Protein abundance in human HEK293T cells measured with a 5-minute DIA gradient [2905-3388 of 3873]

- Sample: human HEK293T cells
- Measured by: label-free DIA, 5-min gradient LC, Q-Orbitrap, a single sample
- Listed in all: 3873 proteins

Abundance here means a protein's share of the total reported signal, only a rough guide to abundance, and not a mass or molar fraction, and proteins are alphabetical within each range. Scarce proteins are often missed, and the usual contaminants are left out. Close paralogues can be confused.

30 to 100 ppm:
- ANAPC7 – Anaphase-promoting complex subunit 7
- ARRB1 – Beta-arrestin-1
- ATG5 – Autophagy protein 5
- BEND3 – BEN domain-containing protein 3
- BRD7 – Bromodomain-containing protein 7
- CDC42BPA – Serine/threonine-protein kinase MRCK alpha
- CDCA8 – Borealin
- CENPV – Centromere protein V
- CHD1 – Chromodomain-helicase-DNA-binding protein 1
- DCAF7 – DDB1- and CUL4-associated factor 7
- DHX35 – Probable ATP-dependent RNA helicase DHX35
- DYRK1A – Dual specificity tyrosine-phosphorylation-regulated kinase 1A
- EIF2B4 – Translation initiation factor eIF2B subunit delta
- EIF4G3 – Eukaryotic translation initiation factor 4 gamma 3
- FAM210B – Protein FAM210B, mitochondrial
- FSTL1 – Follistatin-related protein 1
- GMPR2 – GMP reductase 2
- GRHPR – Glyoxylate reductase/hydroxypyruvate reductase
- HLTF – Helicase-like transcription factor
- HSPA2 – Heat shock-related 70 kDa protein 2
- IST1 – IST1 homolog
- ITPR2 – Inositol 1,4,5-trisphosphate-gated calcium channel ITPR2
- KIF20A – Kinesin-like protein KIF20A
- LMF2 – Lipase maturation factor 2
- MED24 – Mediator of RNA polymerase II transcription subunit 24
- MEIS1 – Homeobox protein Meis1
- MLST8 – Target of rapamycin complex subunit LST8
- MPDZ – Multiple PDZ domain protein
- NIPSNAP2 – Protein NipSnap homolog 2
- NLRX1 – NLR family member X1
- PEX11B – Peroxisomal membrane protein 11B
- PIAS2 – E3 SUMO-protein ligase PIAS2
- RAD18 – E3 ubiquitin-protein ligase RAD18
- RBPJ – Recombining binding protein suppressor of hairless
- RRAS2 – Ras-related protein R-Ras2
- RYBP – RING1 and YY1-binding protein
- SCYL1 – N-terminal kinase-like protein
- SEC24B – Protein transport protein Sec24B
- SF3B4 – Splicing factor 3B subunit 4
- SLC7A3 – Cationic amino acid transporter 3
- SMARCD3 – SWI/SNF-related matrix-associated actin-dependent regulator of chromatin subfamily D member 3
- SNX27 – Sorting nexin-27
- SPEN – Msx2-interacting protein
- TAF3 – Transcription initiation factor TFIID subunit 3
- TAF4 – Transcription initiation factor TFIID subunit 4
- TAMM41 – Phosphatidate cytidylyltransferase, mitochondrial
- TES – Testin
- TRAPPC12 – Trafficking protein particle complex subunit 12
- TTI1 – TELO2-interacting protein 1 homolog
- TUT4 – Terminal uridylyltransferase 4
- ULBP2 – UL16-binding protein 2
- UPP1 – Uridine phosphorylase 1
- USP34 – Ubiquitin carboxyl-terminal hydrolase 34

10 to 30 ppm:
- ABHD11 – sn-1-specific diacylglycerol lipase ABHD11
- ABL2 – Tyrosine-protein kinase ABL2
- ABLIM1 – Actin-binding LIM protein 1
- ACAD8 – Isobutyryl-CoA dehydrogenase, mitochondrial
- ACADSB – Short/branched chain specific acyl-CoA dehydrogenase, mitochondrial
- ACAP2 – Arf-GAP with coiled-coil, ANK repeat and PH domain-containing protein 2
- ACSS1 – Acetyl-coenzyme A synthetase 2-like, mitochondrial
- ACTA1 – Actin, alpha skeletal muscle
- ADAT2 – tRNA-specific adenosine deaminase 2
- ADD3 – Gamma-adducin
- ADGRE5 – Adhesion G protein-coupled receptor E5
- ADPRS – ADP-ribosylhydrolase ARH3
- ADRM1 – Proteasomal ubiquitin receptor ADRM1
- AGPAT4 – 1-acyl-sn-glycerol-3-phosphate acyltransferase delta
- AK4 – Adenylate kinase 4, mitochondrial
- AKAP13 – A-kinase anchor protein 13
- AKAP8 – A-kinase anchor protein 8
- AKT1 – RAC-alpha serine/threonine-protein kinase
- ALG2 – Alpha-1,3/1,6-mannosyltransferase ALG2
- AMPH – Amphiphysin
- ANAPC10 – Anaphase-promoting complex subunit 10
- ANAPC2 – Anaphase-promoting complex subunit 2
- ANKLE2 – Ankyrin repeat and LEM domain-containing protein 2
- ANKRD13A – Ankyrin repeat domain-containing protein 13A
- ANKS1A – Ankyrin repeat and SAM domain-containing protein 1A
- ANXA3 – Annexin A3
- APBB1 – Amyloid beta precursor protein binding family B member 1
- APMAP – Adipocyte plasma membrane-associated protein
- APP – Amyloid-beta precursor protein
- ARFGEF2 – Brefeldin A-inhibited guanine nucleotide-exchange protein 2
- ARFIP1 – Arfaptin-1
- ARHGAP18 – Rho GTPase-activating protein 18
- ARHGAP35 – Rho GTPase-activating protein 35
- ARIH2 – E3 ubiquitin-protein ligase ARIH2
- ARMC8 – Armadillo repeat-containing protein 8
- ASMTL – Probable bifunctional dTTP/UTP pyrophosphatase/methyltransferase protein
- ATG4C – Cysteine protease ATG4C
- ATP2C1 – Calcium-transporting ATPase type 2C member 1
- ATP7A – Copper-transporting ATPase 1
- ATRIP – ATR-interacting protein
- ATRN – Attractin
- AUP1 – Lipid droplet-regulating VLDL assembly factor AUP1
- B3GLCT – Beta-1,3-glucosyltransferase
- B4GAT1 – Beta-1,4-glucuronyltransferase 1
- BAZ2A – Bromodomain adjacent to zinc finger domain protein 2A
- BCAT2 – Branched-chain-amino-acid aminotransferase, mitochondrial
- BCORL1 – BCL-6 corepressor-like protein 1
- BLOC1S3 – Biogenesis of lysosome-related organelles complex 1 subunit 3
- BORCS6 – BLOC-1-related complex subunit 6
- BRMS1L – Breast cancer metastasis-suppressor 1-like protein
- BRPF3 – Bromodomain and PHD finger-containing protein 3
- BTN2A1 – Butyrophilin subfamily 2 member A1
- C16orf87 – UPF0547 protein C16orf87
- C3orf38 – Uncharacterized protein C3orf38
- C8orf33 – UPF0488 protein C8orf33
- CAMK1 – Calcium/calmodulin-dependent protein kinase type 1
- CAMSAP2 – Calmodulin-regulated spectrin-associated protein 2
- CARMIL1 – F-actin-uncapping protein LRRC16A
- CASK – Peripheral plasma membrane protein CASK
- CBX4 – E3 SUMO-protein ligase CBX4
- CC2D1B – Coiled-coil and C2 domain-containing protein 1B
- CCAR2 – Cell cycle and apoptosis regulator protein 2
- CCDC28A – Coiled-coil domain-containing protein 28A
- CCDC6 – Coiled-coil domain-containing protein 6
- CCNT1 – Cyclin-T1
- CD2AP – CD2-associated protein
- CDC123 – Translation initiation factor eIF2 assembly protein
- CDC27 – Cell division cycle protein 27 homolog
- CDC42EP1 – Cdc42 effector protein 1
- CDC45 – Cell division control protein 45 homolog
- CDK5RAP2 – CDK5 regulatory subunit-associated protein 2
- CDYL – Chromodomain Y-like protein
- CENPF – Centromere protein F
- CENPO – Centromere protein O
- CEP350 – Centrosome-associated protein 350
- CEP41 – Centrosomal protein of 41 kDa
- CHAF1A – Chromatin assembly factor 1 subunit A
- CHCHD5 – Coiled-coil-helix-coiled-coil-helix domain-containing protein 5
- CHD7 – Chromodomain-helicase-DNA-binding protein 7
- CHEK1 – Serine/threonine-protein kinase Chk1
- CHUK – Inhibitor of nuclear factor kappa-B kinase subunit alpha
- CLK3 – Dual specificity protein kinase CLK3
- CMSS1 – Protein CMSS1
- CNNM3 – Metal transporter CNNM3
- CNOT2 – CCR4-NOT transcription complex subunit 2
- CNOT8 – CCR4-NOT transcription complex subunit 8
- COA1 – Cytochrome c oxidase assembly factor 1 homolog
- COG2 – Conserved oligomeric Golgi complex subunit 2
- COG8 – Conserved oligomeric Golgi complex subunit 8
- COMMD4 – COMM domain-containing protein 4
- COQ6 – Ubiquinone biosynthesis monooxygenase COQ6, mitochondrial
- CORO1C – Coronin-1C
- CPNE2 – Copine-2
- CRYGD – Gamma-crystallin D
- CWC22 – Pre-mRNA-splicing factor CWC22 homolog
- CYB5R4 – Cytochrome b5 reductase 4
- CYC1 – Cytochrome c1, heme protein, mitochondrial
- DCAF16 – DDB1- and CUL4-associated factor 16
- DDB2 – DNA damage-binding protein 2
- DDR2 – Discoidin domain-containing receptor 2
- DDX11 – ATP-dependent DNA helicase DDX11
- DDX19A/DDX19B – ATP-dependent RNA helicase DDX19A
- DDX20 – Probable ATP-dependent RNA helicase DDX20
- DDX28 – Probable ATP-dependent RNA helicase DDX28
- DHTKD1 – 2-oxoadipate dehydrogenase complex component E1
- DHX38 – Pre-mRNA-splicing factor ATP-dependent RNA helicase PRP16
- DIDO1 – Death-inducer obliterator 1
- DIS3L2 – DIS3-like exonuclease 2
- DNAJB12 – DnaJ homolog subfamily B member 12
- DNAJC21 – DnaJ homolog subfamily C member 21
- DOCK11 – Dedicator of cytokinesis protein 11
- DOHH – Deoxyhypusine hydroxylase
- DPH1 – 2-(3-amino-3-carboxypropyl)histidine synthase subunit 1
- DPY19L1 – Protein C-mannosyl-transferase DPY19L1
- DST – Dystonin
- DUS2 – tRNA-dihydrouridine(20) synthase [NAD(P)+]-like
- EFR3B – Protein EFR3 homolog B
- EHMT2 – Histone-lysine N-methyltransferase EHMT2
- EIF4E3 – Eukaryotic translation initiation factor 4E type 3
- EIF4ENIF1 – Eukaryotic translation initiation factor 4E transporter
- ELOA – Elongin-A
- ELP2 – Elongator complex protein 2
- EMC8 – ER membrane protein complex subunit 8
- EML2 – Echinoderm microtubule-associated protein-like 2
- EPN1 – Epsin-1
- ERCC1 – DNA excision repair protein ERCC-1
- EXOC6 – Exocyst complex component 6
- EYA3 – Protein phosphatase EYA3
- F8A1 – 40-kDa huntingtin-associated protein
- FAM91A1 – Protein FAM91A1
- FARS2 – Phenylalanine--tRNA ligase, mitochondrial
- FHL3 – Four and a half LIM domains protein 3
- FKBP15 – FK506-binding protein 15
- FKBP9 – Peptidyl-prolyl cis-trans isomerase FKBP9
- FLAD1 – FAD synthase
- FOCAD – Focadhesin
- FSD1 – Fibronectin type III and SPRY domain-containing protein 1
- FYCO1 – FYVE and coiled-coil domain-containing protein 1
- FYN – Tyrosine-protein kinase Fyn
- GALNT1 – Polypeptide N-acetylgalactosaminyltransferase 1
- GCC2 – GRIP and coiled-coil domain-containing protein 2
- GCDH – Glutaryl-CoA dehydrogenase, mitochondrial
- GDAP1 – Ganglioside-induced differentiation-associated protein 1
- GDPGP1 – GDP-D-glucose phosphorylase 1
- GFM2 – Ribosome-releasing factor 2, mitochondrial
- GGA2 – ADP-ribosylation factor-binding protein GGA2
- GIGYF2 – GRB10-interacting GYF protein 2
- GLE1 – mRNA export factor GLE1
- GNPAT – Dihydroxyacetone phosphate acyltransferase
- GOLIM4 – Golgi integral membrane protein 4
- GPAA1 – GPI-anchor transamidase component GPAA1
- GPATCH2 – G patch domain-containing protein 2
- GPATCH8 – G patch domain-containing protein 8
- GPRASP2 – G-protein coupled receptor-associated sorting protein 2
- GPSM1 – G-protein-signaling modulator 1
- GRB10 – Growth factor receptor-bound protein 10
- GRK2 – Beta-adrenergic receptor kinase 1
- GSDME – Gasdermin-E
- GTF2H4 – General transcription factor IIH subunit 4
- GTF3C2 – General transcription factor 3C polypeptide 2
- GUSB – Beta-glucuronidase
- HACE1 – E3 ubiquitin-protein ligase HACE1
- HAUS4 – HAUS augmin-like complex subunit 4
- HAUS6 – HAUS augmin-like complex subunit 6
- HAUS8 – HAUS augmin-like complex subunit 8
- HDHD2 – Haloacid dehalogenase-like hydrolase domain-containing protein 2
- HEATR5A – HEAT repeat-containing protein 5A
- HECTD1 – E3 ubiquitin-protein ligase HECTD1
- HECTD4 – Probable E3 ubiquitin-protein ligase HECTD4
- HIGD1A – HIG1 domain family member 1A, mitochondrial
- HIRA – Protein HIRA
- HJURP – Holliday junction recognition protein
- HLA-DRB1 – HLA class II histocompatibility antigen, DRB1 beta chain
- HMCES – Abasic site processing protein HMCES
- HMG20A – High mobility group protein 20A
- HOOK1 – Protein Hook homolog 1
- HSD17B11 – Estradiol 17-beta-dehydrogenase 11
- HSD17B8 – (3R)-3-hydroxyacyl-CoA dehydrogenase
- HSPA12A – Heat shock 70 kDa protein 12A
- ICMT – Protein-S-isoprenylcysteine O-methyltransferase
- IFRD1 – Interferon-related developmental regulator 1
- IFRD2 – Interferon-related developmental regulator 2
- IFT172 – Intraflagellar transport protein 172 homolog
- IGF1R – Insulin-like growth factor 1 receptor
- IKBKB – Inhibitor of nuclear factor kappa-B kinase subunit beta
- IKBKG – NF-kappa-B essential modulator
- INPP1 – Inositol polyphosphate 1-phosphatase
- INTS2 – Integrator complex subunit 2
- IPO13 – Importin-13
- IQSEC1 – IQ motif and SEC7 domain-containing protein 1
- IRF2BP1 – Interferon regulatory factor 2-binding protein 1
- ISG20L2 – Interferon-stimulated 20 kDa exonuclease-like 2
- ISOC2 – Isochorismatase domain-containing protein 2
- ITPR1 – Inositol 1,4,5-trisphosphate-gated calcium channel ITPR1
- ITSN2 – Intersectin-2
- JADE3 – Protein Jade-3
- JAM3 – Junctional adhesion molecule C
- JMJD6 – Bifunctional arginine demethylase and lysyl-hydroxylase JMJD6
- KAT7 – Histone acetyltransferase KAT7
- KATNB1 – Katanin p80 WD40 repeat-containing subunit B1
- KDELR2 – ER lumen protein-retaining receptor 2
- KDM1B – Lysine-specific histone demethylase 2
- KDM2B – Lysine-specific demethylase 2B
- KDM6A – Lysine-specific demethylase 6A
- KHDC4 – KH homology domain-containing protein 4
- KIF14 – Kinesin-like protein KIF14
- KIF2A – Kinesin-like protein KIF2A
- KIF3A – Kinesin-like protein KIF3A
- KLC4 – Kinesin light chain 4
- KLHL7 – Kelch-like protein 7
- L3MBTL3 – Lethal(3)malignant brain tumor-like protein 3
- LENG8 – Leukocyte receptor cluster member 8
- LHPP – Phospholysine phosphohistidine inorganic pyrophosphate phosphatase
- LIMD1 – LIM domain-containing protein 1
- LIPA – Lysosomal acid lipase/cholesteryl ester hydrolase
- LRP1 – Prolow-density lipoprotein receptor-related protein 1
- LRRC1 – Leucine-rich repeat-containing protein 1
- LSR – Lipolysis-stimulated lipoprotein receptor
- MALT1 – Mucosa-associated lymphoid tissue lymphoma translocation protein 1
- MAP3K7 – Mitogen-activated protein kinase kinase kinase 7
- MBD3 – Methyl-CpG-binding domain protein 3
- MCAM – Cell surface glycoprotein MUC18
- MCCC1 – Methylcrotonoyl-CoA carboxylase subunit alpha, mitochondrial
- MED30 – Mediator of RNA polymerase II transcription subunit 30
- MEF2A – Myocyte-specific enhancer factor 2A
- METTL13 – eEF1A lysine and N-terminal methyltransferase
- MIB1 – E3 ubiquitin-protein ligase MIB1
- MICOS13 – MICOS complex subunit MIC13
- MICU2 – Calcium uptake protein 2, mitochondrial
- MKLN1 – Muskelin
- MOCS2 – Molybdopterin synthase catalytic subunit
- MRPL15 – Large ribosomal subunit protein uL15m
- MRPL38 – Large ribosomal subunit protein mL38
- MRPL57 – Large ribosomal subunit protein mL63
- MRPS16 – Small ribosomal subunit protein bS16m
- MRTFA – Myocardin-related transcription factor A
- MRTFB – Myocardin-related transcription factor B
- MTIF2 – Translation initiation factor IF-2, mitochondrial
- MTMR6 – Phosphatidylinositol-3,5-bisphosphate 3-phosphatase MTMR6
- MTRF1L – Peptide chain release factor 1-like, mitochondrial
- MTX2 – Metaxin-2
- MYADM – Myeloid-associated differentiation marker
- MYH14 – Myosin-14
- MYO1B – Unconventional myosin-Ib
- NCEH1 – Neutral cholesterol ester hydrolase 1
- NCOR1 – Nuclear receptor corepressor 1
- NCS1 – Neuronal calcium sensor 1
- NEDD1 – Protein NEDD1
- NFRKB – Nuclear factor related to kappa-B-binding protein
- NFS1 – Cysteine desulfurase
- NGLY1 – Peptide-N(4)-(N-acetyl-beta-glucosaminyl)asparagine amidase
- NHERF1 – Na(+)/H(+) exchange regulatory cofactor NHE-RF1
- NIBAN2 – Protein Niban 2
- NISCH – Nischarin
- NKAP – NF-kappa-B-activating protein
- NKAPD1 – Uncharacterized protein NKAPD1
- NKIRAS2 – NF-kappa-B inhibitor-interacting Ras-like protein 2
- NMD3 – 60S ribosomal export protein NMD3
- NMT2 – Glycylpeptide N-tetradecanoyltransferase 2
- NOSIP – Nitric oxide synthase-interacting protein
- NOVA1 – RNA-binding protein Nova-1
- NR2F2 – COUP transcription factor 2
- NR3C1 – Glucocorticoid receptor
- NSL1 – Kinetochore-associated protein NSL1 homolog
- OCRL – Inositol polyphosphate 5-phosphatase OCRL
- OGFR – Opioid growth factor receptor
- OSTF1 – Osteoclast-stimulating factor 1
- OTUD7B – OTU domain-containing protein 7B
- OTULIN – Ubiquitin thioesterase otulin
- P3H4 – Endoplasmic reticulum protein SC65
- P4HA1 – Prolyl 4-hydroxylase subunit alpha-1
- PACSIN3 – Protein kinase C and casein kinase substrate in neurons protein 3
- PALD1 – Paladin
- PALS1 – Protein PALS1
- PARP2 – Poly [ADP-ribose] polymerase 2
- PATL1 – Protein PAT1 homolog 1
- PATZ1 – POZ-, AT hook-, and zinc finger-containing protein 1
- PBLD – Phenazine biosynthesis-like domain-containing protein
- PCCA – Propionyl-CoA carboxylase alpha chain, mitochondrial
- PCCB – Propionyl-CoA carboxylase beta chain, mitochondrial
- PCF11 – Pre-mRNA cleavage complex 2 protein Pcf11
- PCIF1 – mRNA (2'-O-methyladenosine-N(6)-)-methyltransferase
- PDF – Peptide deformylase, mitochondrial
- PDIA5 – Protein disulfide-isomerase A5
- PDPK1 – 3-phosphoinositide-dependent protein kinase 1
- PEX1 – Peroxisomal ATPase PEX1
- PHAF1 – Phagosome assembly factor 1
- PHF21A – PHD finger protein 21A
- PHF3 – PHD finger protein 3
- PHKA2 – Phosphorylase b kinase regulatory subunit alpha, liver isoform
- PIP5K1A – Phosphatidylinositol 4-phosphate 5-kinase type-1 alpha
- PITHD1 – PITH domain-containing protein 1
- PKMYT1 – Membrane-associated tyrosine- and threonine-specific cdc2-inhibitory kinase
- POLE3 – DNA polymerase epsilon subunit 3
- POLG2 – DNA polymerase subunit gamma-2
- POLR2M – DNA-directed RNA polymerase II subunit GRINL1A, isoforms 4/5
- POLR3B – DNA-directed RNA polymerase III subunit RPC2
- POMK – Protein O-mannose kinase
- POP5 – Ribonuclease P/MRP protein subunit POP5
- PPHLN1 – Periphilin-1
- PPM1A – Protein phosphatase 1A
- PPM1B – Protein phosphatase 1B
- PRCC – Proline-rich protein PRCC
- PREB – Guanine nucleotide-exchange factor SEC12
- PRKG1 – cGMP-dependent protein kinase 1
- PSRC1 – Proline/serine-rich coiled-coil protein 1
- PTER – N-acetyltaurine hydrolase
- PTPN12 – Tyrosine-protein phosphatase non-receptor type 12
- PUS3 – tRNA pseudouridine(38/39) synthase
- Q6ZSR9 – Uncharacterized protein FLJ45252
- QSOX2 – Sulfhydryl oxidase 2
- RABGAP1 – Rab GTPase-activating protein 1
- RABGEF1 – Rab5 GDP/GTP exchange factor
- RALGAPB – Ral GTPase-activating protein subunit beta
- RARS2 – Probable arginine--tRNA ligase, mitochondrial
- RB1 – Retinoblastoma-associated protein
- RBMX2 – RNA-binding motif protein, X-linked 2
- RC3H1 – Roquin-1
- RDH14 – Retinol dehydrogenase 14
- REPS1 – RalBP1-associated Eps domain-containing protein 1
- RETREG3 – Reticulophagy regulator 3
- REXO4 – RNA exonuclease 4
- RFX1 – MHC class II regulatory factor RFX1
- RMDN3 – Regulator of microtubule dynamics protein 3
- RMND5A – E3 ubiquitin-protein transferase RMND5A
- RNASEL – 2-5A-dependent ribonuclease
- RNF123 – E3 ubiquitin-protein ligase RNF123
- RNF20 – E3 ubiquitin-protein ligase BRE1A
- RPS19BP1 – Active regulator of SIRT1
- RPUSD3 – Mitochondrial mRNA pseudouridine synthase RPUSD3
- RSBN1L – Lysine-specific demethylase RSBN1L
- RXRB – Retinoic acid receptor RXR-beta
- SACS – Sacsin
- SAMD4B – Protein Smaug homolog 2
- SBNO1 – Protein strawberry notch homolog 1
- SCAPER – S phase cyclin A-associated protein in the endoplasmic reticulum
- SCLY – Selenocysteine lyase
- SCML1 – Sex comb on midleg-like protein 1
- SEC61A1 – Protein transport protein Sec61 subunit alpha isoform 1
- SELENOO – Protein adenylyltransferase SelO, mitochondrial
- SEPTIN10 – Septin-10
- SFSWAP – Splicing factor, suppressor of white-apricot homolog
- SFXN2 – Sideroflexin-2
- SH3BGRL2 – SH3 domain-binding glutamic acid-rich-like protein 2
- SH3KBP1 – SH3 domain-containing kinase-binding protein 1
- SHCBP1 – SHC SH2 domain-binding protein 1
- SIRT6 – NAD-dependent protein deacylase sirtuin-6
- SIX4 – Homeobox protein SIX4
- SLC12A9 – Solute carrier family 12 member 9
- SLC5A6 – Sodium-dependent multivitamin transporter
- SLTM – SAFB-like transcription modulator
- SLU7 – Pre-mRNA-splicing factor SLU7
- SMG1 – Serine/threonine-protein kinase SMG1
- SMG8 – Nonsense-mediated mRNA decay factor SMG8
- SNIP1 – Smad nuclear-interacting protein 1
- SPAG1 – Sperm-associated antigen 1
- SPARC – SPARC
- SPATS2L – SPATS2-like protein
- SPTBN2 – Spectrin beta chain, non-erythrocytic 2
- SRBD1 – S1 RNA-binding domain-containing protein 1
- SRCAP – Helicase SRCAP
- SRSF5 – Serine/arginine-rich splicing factor 5
- STAT3 – Signal transducer and activator of transcription 3
- STAT5B – Signal transducer and activator of transcription 5B
- STK11IP – Serine/threonine-protein kinase 11-interacting protein
- STX2 – Syntaxin-2
- SUGP1 – SURP and G-patch domain-containing protein 1
- SZT2 – KICSTOR complex protein SZT2
- TAF2 – Transcription initiation factor TFIID subunit 2
- TAF5 – Transcription initiation factor TFIID subunit 5
- TAF6 – Transcription initiation factor TFIID subunit 6
- TAF6L – TAF6-like RNA polymerase II p300/CBP-associated factor-associated factor 65 kDa subunit 6L
- TAF9 – Transcription initiation factor TFIID subunit 9
- TARBP2 – RISC-loading complex subunit TARBP2
- TBC1D23 – TBC1 domain family member 23
- TBC1D2B – TBC1 domain family member 2B
- TBC1D9B – TBC1 domain family member 9B
- THADA – tRNA (32-2'-O)-methyltransferase regulator THADA
- TIMM17B – Mitochondrial import inner membrane translocase subunit Tim17-B
- TIMM8A – Mitochondrial import inner membrane translocase subunit Tim8 A
- TLE4 – Transducin-like enhancer protein 4
- TMEM259 – Membralin
- TMEM30A – Cell cycle control protein 50A
- TMEM33 – Transmembrane protein 33
- TMEM94 – Transmembrane protein 94
- TMF1 – TATA element modulatory factor
- TMOD1 – Tropomodulin-1
- TMX4 – Thioredoxin-related transmembrane protein 4
- TONSL – Tonsoku-like protein
- TOP3B – DNA topoisomerase 3-beta-1
- TOR1AIP2 – Torsin-1A-interacting protein 2
- TPM1 – Tropomyosin alpha-1 chain
- TRAPPC1 – Trafficking protein particle complex subunit 1
- TRIOBP – TRIO and F-actin-binding protein
- TRMT11 – tRNA (guanine(10)-N(2))-methyltransferase TRMT11
- TRMT61A – tRNA (adenine(58)-N(1))-methyltransferase catalytic subunit TRMT61A
- TRUB1 – Pseudouridylate synthase TRUB1
- TSC2 – Tuberin
- TTC27 – Tetratricopeptide repeat protein 27
- TTC28 – Tetratricopeptide repeat protein 28
- TTC33 – Tetratricopeptide repeat protein 33
- TTC5 – Tetratricopeptide repeat protein 5
- TTC7B – Tetratricopeptide repeat protein 7B
- TXNRD2 – Thioredoxin reductase 2, mitochondrial
- UACA – Uveal autoantigen with coiled-coil domains and ankyrin repeats
- UBAP2 – Ubiquitin-associated protein 2
- UBP1 – Upstream-binding protein 1
- UHRF1 – E3 ubiquitin-protein ligase UHRF1
- URB1 – Nucleolar pre-ribosomal-associated protein 1
- USP13 – Ubiquitin carboxyl-terminal hydrolase 13
- USP15 – Ubiquitin carboxyl-terminal hydrolase 15
- USP4 – Ubiquitin carboxyl-terminal hydrolase 4
- USP47 – Ubiquitin carboxyl-terminal hydrolase 47
- VAMP4 – Vesicle-associated membrane protein 4
- VARS2 – Valine--tRNA ligase, mitochondrial
- VPS50 – Syndetin
- VPS52 – Vacuolar protein sorting-associated protein 52 homolog
- VPS53 – Vacuolar protein sorting-associated protein 53 homolog
- WDR13 – WD repeat-containing protein 13
- WDR19 – WD repeat-containing protein 19
- WDR45 – WD repeat domain phosphoinositide-interacting protein 4
- WDR7 – WD repeat-containing protein 7
- WIPF2 – WAS/WASL-interacting protein family member 2
- WRAP53 – Telomerase Cajal body protein 1
- YJU2 – Splicing factor YJU2
- YME1L1 – ATP-dependent zinc metalloprotease YME1L1
- ZFYVE16 – Zinc finger FYVE domain-containing protein 16
- ZMYM1 – Zinc finger MYM-type protein 1
- ZNF22 – Zinc finger protein 22
- ZNF318 – Zinc finger protein 318
- ZNF687 – Zinc finger protein 687